# CPK1 Calcium-dependent protein kinase 1, Oryza sativa

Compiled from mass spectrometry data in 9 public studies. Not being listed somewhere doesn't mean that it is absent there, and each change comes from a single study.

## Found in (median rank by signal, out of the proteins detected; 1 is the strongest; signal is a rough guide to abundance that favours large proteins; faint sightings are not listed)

- shoot — no. 370 of 4300 (1 study)
- shoot (Oryza sativa with Rhizoctonia solani) — no. 430 of 4300 (1 study)
- leaf (Oryza sativa with Magnaporthe oryzae) — no. 730 of 2300 (1 study)
- leaf — no. 1500 of 6800 (6 studies, 730 to 5600)
- seedling — no. 1300 of 4200 (1 study)
- seed — no. 1700 of 6000 (1 study)

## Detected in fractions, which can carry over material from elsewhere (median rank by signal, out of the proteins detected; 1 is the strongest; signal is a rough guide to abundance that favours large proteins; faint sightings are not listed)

- shoot, extracellular vesicles (Oryza sativa with Rhizoctonia solani) — no. 380 of 3300 (1 study)
- shoot, extracellular vesicles — no. 420 of 3900 (1 study)
- etiolated seedling, plasma membrane — no. 320 of 1500 (1 study)